## Rattus norvegicus Shoc2 (Leucine-rich repeat protein SHOC-2)

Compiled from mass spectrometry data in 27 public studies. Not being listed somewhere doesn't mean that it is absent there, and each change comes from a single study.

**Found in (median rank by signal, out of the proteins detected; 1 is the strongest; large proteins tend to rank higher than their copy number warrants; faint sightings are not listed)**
  INS-1E cells — rank 1900 of 6300 (2 studies, 1400 to 2500)
  prostate — rank 1700 of 3900 (1 study)
  INS-1 832/13 cells — rank 1700 of 3200 (1 study)
  astrocytes — rank 2000 of 3700 (1 study)
  cultured neuronal cells — rank 2600 of 6300 (1 study)
  heart — rank 2900 of 6700 (1 study)
  spinal cord — rank 3000 of 6600 (3 studies, 1400 to 4400)
  bone marrow mesenchymal stromal cells — rank 3200 of 7300 (1 study)
  NR8383 cells — rank 3000 of 6000 (1 study)
  cortical neurons — rank 2700 of 4700 (1 study)
  frontal cortex — rank 3300 of 6700 (1 study)
  lateral septum — rank 2500 of 3800 (1 study)
  hippocampus — rank 3600 of 6800 (4 studies, 2200 to 4000)
  INS-1 cells — rank 3200 of 5000 (1 study)
  trigeminal ganglion — rank 3100 of 4800 (1 study)
  brain — rank 3400 of 5700 (2 studies, 1600 to 5200)
  heart primordium — rank 4000 of 7200 (1 study)
  primitive heart tube — rank 4100 of 7100 (1 study)
  glomerulus — rank 3900 of 6200 (1 study)
  kidney — rank 4800 of 7600 (2 studies, 4300 to 5300)
  neurointermediate lobe of pituitary — rank 4900 of 7000 (1 study)

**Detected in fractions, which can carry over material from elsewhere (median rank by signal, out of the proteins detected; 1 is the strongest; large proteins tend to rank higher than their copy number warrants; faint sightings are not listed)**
  INS-1E cells, membranes — rank 2000 of 9300 (1 study)
  INS-1E cells, cytoplasm — rank 2000 of 6800 (1 study)

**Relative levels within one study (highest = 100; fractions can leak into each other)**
  fractions of INS-1E cells: membranes 100, cytoplasm 92, whole 72, nucleus 43

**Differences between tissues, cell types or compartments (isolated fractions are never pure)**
  Rattus norvegicus INS-1E cells | nucleus vs total lysate | 1.8× lower (n=3)